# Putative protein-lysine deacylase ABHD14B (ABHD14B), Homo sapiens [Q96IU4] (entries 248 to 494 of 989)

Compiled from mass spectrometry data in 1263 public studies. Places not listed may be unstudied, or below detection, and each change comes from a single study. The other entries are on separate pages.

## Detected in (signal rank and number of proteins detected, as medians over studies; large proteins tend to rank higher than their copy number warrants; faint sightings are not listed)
* EGI-1 cells; no. 1300 of 5800 (1 study)
* terminal ileum; no. 660 of 1500 (1 study)
* sonicate fluid; no. 730 of 1900 (2 studies, 350 to 1100)
* umbilical cord blood; no. 790 of 2200 (1 study)
* skeletal muscle; no. 790 of 2200 (15 studies, middle half 660 to 1100)
* MIA PaCa-2 cells; no. 1200 of 5100 (13 studies, middle half 920 to 2100)
* cardiac endothelial cells; no. 1600 of 8400 (1 study)
* meninges; no. 900 of 2800 (2 studies, 560 to 1200)
* synovial membrane; no. 1400 of 7000 (1 study)
* PANC-1 and stellate cell co-culture; no. 810 of 2200 (1 study)
* UPMM2 cells; no. 940 of 3000 (1 study)
* A2780 cells; no. 1300 of 6100 (4 studies, 960 to 2600)
* colon submucosa/wall; no. 940 of 3000 (1 study)
* EOL-1 cells; no. 1300 of 5900 (1 study)
* SK-OV-3 cells; no. 1100 of 4400 (4 studies, 840 to 1300)
* MKL-1 cells (Homo sapiens with Merkel cell polyomavirus); no. 1100 of 3900 (1 study)
* choroid plexus organoids; no. 1400 of 6300 (1 study)
* 22Rv1 cells; no. 1200 of 5100 (8 studies, middle half 960 to 1800)
* BLM cells; no. 1500 of 7700 (1 study)
* colorectal adenoma; no. 1300 of 5200 (2 studies, 960 to 1600)
* aortic smooth muscle cells; no. 1300 of 5300 (1 study)
* sputum; no. 750 of 1800 (1 study)
* melanoma tumor; no. 920 of 2700 (1 study)
* activated CD4+ T cells; no. 1000 of 3400 (1 study)
* HT-29 cells; no. 1500 of 7100 (6 studies, 940 to 3800)
* NCI-H1975 cells; no. 1300 of 5500 (2 studies, 1200 to 1500)
* muscle-tendon tissue; no. 970 of 3000 (1 study)
* SW480 cells; no. 1500 of 6700 (8 studies, middle half 800 to 2600)
* blastocyst; no. 1300 of 5800 (1 study)
* BT-20 cells; no. 1100 of 4000 (1 study)
* THP-1 cells (Homo sapiens with Semliki Forest virus); no. 1200 of 4900 (1 study)
* nasal mucosa; no. 880 of 2400 (2 studies, 580 to 1200)
* HSB-2 cells; no. 1000 of 3300 (1 study)
* myotubes; no. 1100 of 3500 (2 studies, 1000 to 1100)
* skin-derived mast cells; no. 1100 of 4100 (1 study)
* U937 cells; no. 1300 of 5400 (6 studies, 930 to 3800)
* monocyte-derived macrophages; no. 1400 of 5700 (6 studies, 630 to 2300)
* endometrium; no. 1100 of 4000 (1 study)
* SK-MEL-147 cells; no. 1600 of 8000 (1 study)
* epidermis; no. 890 of 2400 (2 studies, 760 to 1000)
* monocyte-derived mature dendritic cells; no. 1100 of 3900 (1 study)
* neutrophils; no. 1000 of 3100 (4 studies, 760 to 1400)
* mesenchymal stem cells; no. 1400 of 6300 (3 studies, 1400 to 4100)
* tonsil; no. 1100 of 3600 (2 studies, 860 to 1300)
* high-grade glioma; no. 1200 of 4600 (1 study)
* triple-negative breast cancer cells; no. 870 of 2300 (1 study)
* OMM2.5 cells; no. 1100 of 3400 (1 study)
* peripheral blood AML blasts; no. 1400 of 5500 (1 study)
* HMEC-1 cells; no. 1100 of 3300 (1 study)
* proximal colon; no. 730 of 1600 (1 study)
* HD-MB03 cells; no. 1200 of 4300 (2 studies, 1100 to 1400)
* mature monocyte-derived dendritic cells (Homo sapiens with human herpesvirus 2); no. 1100 of 3800 (1 study)
* MNT-1 cells; no. 1400 of 5800 (2 studies, 900 to 1900)
* substantia nigra; no. 1300 of 5200 (1 study)
* JeKo-1 cells; no. 1400 of 5500 (1 study)
* Huh1 cells; no. 1400 of 5900 (2 studies, 980 to 1900)
* epidermis of skin equivalent; no. 1100 of 3700 (1 study)
* low-grade serous ovarian carcinoma cell lines; no. 1400 of 5500 (1 study)
* teratoma; no. 1100 of 3400 (1 study)
* SKOV3-IP1 cells; no. 1500 of 6300 (1 study)
* SD-1 cells; no. 1400 of 5700 (1 study)
* metastatic pancreatic ductal adenocarcinoma tumor; no. 1600 of 7000 (1 study)
* intrahepatic cholangiocarcinoma cell lines; no. 970 of 2700 (1 study)
* Hs68 cells; no. 640 of 1200 (1 study)
* LP-1 cells; no. 1700 of 8100 (1 study)
* H4 neuroglioma cells; no. 1100 of 3500 (1 study)
* mature monocyte-derived dendritic cells; no. 1200 of 3800 (1 study)
* SK-BR-3 cells; no. 1300 of 4500 (2 studies, 620 to 1900)
* HepG2 cells; no. 1500 of 6000 (20 studies, middle half 1000 to 2200)
* Panc-1 cells; no. 1400 of 5600 (8 studies, middle half 1100 to 1700)
* skeletal muscle myotubes; no. 1100 of 3400 (2 studies, 740 to 1500)
* saliva; no. 570 of 900 (1 study)
* LGG275 astrocytoma cells; no. 1400 of 5300 (1 study)
* U1 cells (Homo sapiens with Human immunodeficiency virus 1); no. 1500 of 6400 (1 study)
* endometrial stromal cells; no. 680 of 1300 (1 study)
* OCI-AML5 cells; no. 1500 of 5900 (1 study)
* bone marrow mesenchymal stem cells; no. 1200 of 4000 (3 studies, 690 to 3200)
* ABC-1 cells; no. 1100 of 3300 (1 study)
* gingival crevicular fluid (Homo sapiens with microbial community); no. 960 of 2500 (1 study)
* iris; no. 1000 of 2800 (1 study)
* colon cancer cells; no. 1500 of 6100 (1 study)
* CA1 region of hippocampus; no. 1400 of 5300 (1 study)
* microglia; no. 1700 of 7200 (1 study)
* SK-HEP-1 cells; no. 1200 of 3600 (1 study)
* surgical drain fluid; no. 800 of 1700 (1 study)
* sural nerve; no. 600 of 920 (1 study)
* A549-ACE2 cells (Homo sapiens with Severe acute respiratory syndrome-related coronavirus); no. 1500 of 5700 (1 study)
* C3A cells; no. 1200 of 3400 (1 study)
* left atrium; no. 1400 of 5300 (1 study)
* amniotic fluid cells; no. 830 of 1800 (3 studies, 760 to 1400)
* PSN1 cells; no. 1900 of 8900 (1 study)
* liver endothelial cells; no. 1800 of 8400 (1 study)
* MM.1S cells; no. 1500 of 5600 (8 studies, middle half 1000 to 1900)
* KG-1a cells; no. 1500 of 6000 (1 study)
* bone marrow stromal cells; no. 1100 of 2800 (2 studies, 840 to 1300)
* pancreatic tumor epithelium; no. 1100 of 3200 (1 study)
* HCT116 cells; no. 1500 of 5300 (33 studies, middle half 1200 to 2400)
* blood outgrowth endothelial cells; no. 1800 of 8300 (1 study)
* left atrial appendage; no. 940 of 2200 (1 study)
* tumor interstitial fluid; no. 950 of 2200 (1 study)
* bone marrow plasma cells; no. 1400 of 4900 (2 studies, 250 to 2600)
* A549 cells (Homo sapiens with Influenza A virus); no. 1700 of 7100 (4 studies, 1500 to 5000)
* Mono-Mac-6 cells; no. 1600 of 6000 (1 study)
* blood platelets; no. 890 of 1900 (3 studies, 680 to 1200)
* KURAMOCHI cells; no. 1400 of 5100 (1 study)
* distal colon; no. 800 of 1600 (1 study)
* medulloblastoma; no. 1800 of 7700 (2 studies, 1400 to 2200)
* bronchial epithelial cells (Homo sapiens with Severe acute respiratory syndrome-related coronavirus); no. 1500 of 5400 (1 study)
* blood neutrophils; no. 1300 of 3800 (9 studies, middle half 890 to 1500)
* tumor-associated macrophages; no. 1400 of 4700 (2 studies, 1100 to 1700)
* thymus; no. 1100 of 3100 (1 study)
* drain fluid; no. 780 of 1500 (1 study)
* SK-MEL-28 cells; no. 1700 of 7000 (2 studies, 1300 to 2100)
* epithelial cells; no. 1100 of 2900 (1 study)
* limbal epithelial stem cells; no. 1300 of 4100 (1 study)
* monocyte-derived mature dendritic cells (Homo sapiens with Human alphaherpesvirus 1); no. 1300 of 3900 (1 study)
* PL45 cells; no. 1000 of 2500 (1 study)
* bile duct; no. 620 of 880 (1 study)
* ALL-SIL cells; no. 1200 of 3300 (1 study)
* COR-L24 cells; no. 1900 of 8500 (1 study)
* brain; no. 1400 of 4500 (4 studies, 1000 to 2500)
* OE19 cells; no. 1200 of 3200 (1 study)
* QH cells; no. 1200 of 3500 (1 study)
* HEL92.1.7 cells; no. 1600 of 5800 (1 study)
* circulating osteoprogenitor cells; no. 1100 of 2900 (1 study)
* frontal cortex; no. 1400 of 4100 (3 studies, 650 to 2800)
* esophagus; no. 1200 of 3400 (5 studies, 1100 to 1700)
* kidney endothelial cells; no. 1900 of 8500 (1 study)
* THP-1 macrophages; no. 1500 of 4800 (8 studies, middle half 1100 to 1600)
* SaOS-2 cells; no. 1800 of 7000 (1 study)
* OE33 cells; no. 1400 of 4600 (2 studies, 1400 to 1500)
* kidney organoids; no. 1300 of 3800 (2 studies, 1100 to 1600)
* HCT-15 cells; no. 1600 of 5900 (2 studies, 1600 to 1700)
* white matter; no. 1300 of 3600 (3 studies, 980 to 2400)
* CD4+ T cells; no. 1500 of 5200 (4 studies, 580 to 3500)
* anus; no. 1100 of 2600 (1 study)
* 1321N1 cells; no. 2200 of 11000 (1 study)
* left ventricle myocardium; no. 1100 of 2700 (2 studies, 1100 to 1200)
* mature monocyte-derived dendritic cells (Homo sapiens with human herpesvirus 1); no. 1300 of 3800 (1 study)
* bone marrow reticulocytes; no. 900 of 1700 (1 study)
* Tig120 fibroblasts; no. 1300 of 3500 (1 study)
* SW620 cells; no. 1500 of 5000 (6 studies, 770 to 2500)
* pancreatic cancer cell lines; no. 1300 of 3500 (1 study)
* coronary artery endothelial cells; no. 1500 of 4800 (2 studies, 970 to 2000)
* monocyte-derived mature dendritic cells (Homo sapiens with Human alphaherpesvirus 2); no. 1400 of 3900 (1 study)
* MM6 cells; no. 1700 of 5900 (1 study)
* T cells; no. 1300 of 3700 (7 studies, 320 to 2700)
* SEM cells; no. 2000 of 8100 (1 study)
* uterine fluid; no. 1100 of 2400 (1 study)
* cytotrophoblast progenitor cells; no. 1200 of 2900 (1 study)
* monocytes; no. 1200 of 2900 (4 studies, 770 to 1500)
* BT-474 cells; no. 1700 of 6100 (3 studies, 1400 to 1800)
* AGS cells; no. 1600 of 5300 (3 studies, 1400 to 4400)
* A549 cells (Homo sapiens with Influenza B virus); no. 1600 of 5300 (1 study)
* A549-ACE2 cells (Homo sapiens with Severe acute respiratory syndrome coronavirus 2); no. 1600 of 5400 (2 studies, 1500 to 1700)
* THP-1 cells; no. 1500 of 4400 (17 studies, middle half 990 to 1800)
* HFF-1 cells (Homo sapiens with Monkeypox virus); no. 1200 of 3000 (1 study)
* retinal pigment epithelium; no. 1900 of 7100 (1 study)
* A549-ACE2 cells; no. 1600 of 5400 (2 studies, 1500 to 1700)
* monocyte-derived dendritic cells; no. 1000 of 2100 (1 study)
* ACHN cells; no. 1300 of 3400 (1 study)
* Capan-2 cells; no. 1100 of 2400 (3 studies, 480 to 1100)
* myocardium; no. 1200 of 2800 (1 study)
* lymph node perfusate; no. 860 of 1500 (1 study)
* LNCaP AI cells; no. 1800 of 6700 (1 study)
* bronchial epithelial cells (Homo sapiens with Severe acute respiratory syndrome coronavirus 2); no. 1600 of 5400 (1 study)
* GP2d cells; no. 1800 of 6200 (1 study)
* lung microvascular endothelial cells; no. 1500 of 4600 (1 study)
* endothelial colony forming cells; no. 2100 of 8300 (1 study)
* thoracic aorta; no. 1900 of 6800 (1 study)
* PLB-985 cells; no. 1700 of 5900 (1 study)
* brain endothelial cells; no. 2100 of 8500 (1 study)
* lung endothelial cells; no. 2100 of 8500 (1 study)
* UPMD2 cells; no. 1300 of 3200 (1 study)
* left ventricle; no. 1600 of 5000 (5 studies, 1000 to 2200)
* A549 cells; no. 1800 of 6200 (27 studies, middle half 1400 to 2200)
* HL-60 cells; no. 1500 of 4600 (4 studies, 810 to 2000)
* pancreatic stellate cells; no. 1200 of 2800 (2 studies, 790 to 1600)
* B-ALL cells; no. 980 of 1800 (1 study)
* epithelium overlying fibroblastic foci; no. 1200 of 2500 (1 study)
* olfactory bulb; no. 1300 of 3000 (2 studies, 1000 to 1500)
* myoblasts (Homo sapiens with Zika virus); no. 1300 of 3300 (1 study)
* HGEK-16 gingival keratinocytes (Homo sapiens with Aggregatibacter aphrophilus); no. 1300 of 3300 (1 study)
* right ventricle myocardium; no. 1200 of 2600 (1 study)
* alveoli; no. 870 of 1400 (1 study)
* adipose-derived stem cells; no. 1300 of 3100 (1 study)
* Ewing sarcoma xenograft tumors (Homo sapiens with Mus musculus); no. 1700 of 5600 (1 study)
* iPSC-derived retinal pigment epithelium; no. 2000 of 7600 (1 study)
* HGEK-16 gingival keratinocytes (Homo sapiens with Aggregatibacter actinomycetemcomitans); no. 1400 of 3300 (1 study)
* olfactory neuroepithelial cells; no. 1300 of 2900 (1 study)
* cerebral cortex; no. 1700 of 5500 (5 studies, 1400 to 2800)
* 3D intestinal model (Homo sapiens with Entamoeba histolytica); no. 830 of 1200 (1 study)
* mesangial cells; no. 2000 of 6800 (1 study)
* myoblasts; no. 1200 of 2700 (2 studies, 1100 to 1300)
* Calu-3 cells (Homo sapiens with Severe acute respiratory syndrome coronavirus 2); no. 2000 of 7400 (4 studies, 820 to 3000)
* foreskin fibroblasts; no. 1300 of 3000 (3 studies, 1100 to 3800)
* amnion; no. 1100 of 2100 (1 study)
* SK-N-SH cells (Homo sapiens with Japanese encephalitis virus); no. 1300 of 3200 (1 study)
* seminal vesicle; no. 1000 of 1800 (1 study)
* HEK293T cells; no. 1800 of 5500 (39 studies, middle half 1200 to 3100)
* NCI-H292 cells; no. 1100 of 2000 (1 study)
* dorsolateral prefrontal cortex; no. 1300 of 2800 (1 study)
* esophageal epithelium; no. 1200 of 2500 (1 study)
* Hs 766T cells; no. 1200 of 2400 (2 studies, 1100 to 1300)
* umbilical vein endothelial cells; no. 1800 of 5600 (4 studies, 1800 to 1900)
* NCI-H1650 cells; no. 1400 of 3300 (1 study)
* brainstem; no. 1500 of 4000 (1 study)
* low-density neutrophils; no. 1400 of 3200 (1 study)
* LM3 cells; no. 1800 of 5300 (1 study)
* Caki-2 cells; no. 1400 of 3300 (1 study)
* mammary xenograft tumor (Homo sapiens with Mus musculus); no. 2200 of 8100 (1 study)
* HGEK-16 gingival keratinocytes (Homo sapiens with Aggregatibacter aphrophilus with Aggregatibacter actinomycetemcomitans); no. 1400 of 3300 (1 study)
* H460 cells; no. 2000 of 6500 (1 study)
* NIH:OVCAR-3 cells; no. 1700 of 4900 (1 study)
* ascending colon; no. 1200 of 2300 (1 study)
* tumor pericytes; no. 1900 of 5600 (1 study)
* liver spheroids; no. 1500 of 3700 (2 studies, 930 to 2100)
* iPSC-derived midbrain dopaminergic neurons; no. 2000 of 6800 (2 studies, 1800 to 2300)
* SNU-387 cells; no. 2000 of 6300 (2 studies, 1800 to 2100)
* GAMG cells; no. 2100 of 7000 (2 studies, 1500 to 2600)
* right atrium; no. 1800 of 5200 (2 studies, 1400 to 2200)
* H1299 cells; no. 2100 of 7300 (3 studies, 1100 to 3000)
* organotypic epidermis; no. 2000 of 6700 (1 study)
* LX-2 cells; no. 2100 of 7300 (2 studies, 1900 to 2400)
* MCF-7 cells; no. 1700 of 4600 (22 studies, middle half 1200 to 2400)
* SK-N-SH cells (Homo sapiens with West Nile virus); no. 1400 of 3200 (1 study)
* Caki-1 cells; no. 1400 of 3400 (1 study)
* iPSC-derived microglia; no. 1700 of 4800 (4 studies, 540 to 3300)
* diffuse intrinsic pontine glioma cells; no. 1500 of 3800 (1 study)
* stem cell-derived islets; no. 1700 of 4700 (1 study)
* aortic endothelial cells; no. 2000 of 6100 (2 studies, 1800 to 2200)
* bone marrow mesenchymal stromal cells; no. 1700 of 4800 (2 studies, 1300 to 2200)
* MCF10A cells; no. 1800 of 4900 (8 studies, middle half 1200 to 2100)
* lymphoblastoid cells; no. 1500 of 3600 (2 studies, 1400 to 1600)
* carotid atherosclerotic plaque; no. 1400 of 3000 (2 studies, 700 to 2100)
* CFPAC-1 cells; no. 1200 of 2200 (2 studies, 1100 to 1300)
* iPSC-derived astrocytes; no. 2100 of 6900 (3 studies, 790 to 3600)
* CCRF-CEM cells; no. 1500 of 3600 (1 study)
* liver sinusoidal endothelial cells; no. 2100 of 6800 (1 study)
* H1792 cells; no. 1400 of 2900 (1 study)
* IGROV1 cells; no. 1800 of 5200 (1 study)
* hepatocyte-like cells; no. 1500 of 3300 (1 study)
* Huh7 xenograft tumor (Homo sapiens with Mus musculus); no. 1700 of 4400 (1 study)
* RPTEC/TERT1 cells; no. 1500 of 3300 (2 studies, 1100 to 1800)
* HMy2.C1R cells; no. 2200 of 7700 (1 study)
* SeAx cells; no. 1500 of 3500 (1 study)
* SUP-T1 cells; no. 1300 of 2700 (2 studies, 1100 to 1600)